Title: Ywhae 14_3_3 domain-containing protein, Cavia porcellus

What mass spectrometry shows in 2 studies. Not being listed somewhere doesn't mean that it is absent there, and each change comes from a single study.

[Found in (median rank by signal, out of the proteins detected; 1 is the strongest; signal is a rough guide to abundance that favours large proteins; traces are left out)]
- retina	no. 59 of 6600 (1 study)
- sclera	no. 98 of 6100 (1 study)
- cochlea	no. 49 of 1300 (1 study)
- choroid	no. 130 of 6700 (1 study)